Title: Uncharacterized protein (MGAL_10B007446), Mytilus galloprovincialis [A0A8B6CXF7]

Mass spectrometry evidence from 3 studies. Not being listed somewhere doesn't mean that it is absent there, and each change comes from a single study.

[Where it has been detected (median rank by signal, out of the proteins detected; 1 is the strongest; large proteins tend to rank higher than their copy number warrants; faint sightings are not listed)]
  gill [rank 890 of 3600 (1 study)]
  oocytes [rank 790 of 2700 (1 study)]
  hemocytes [rank 580 of 1100 (1 study)]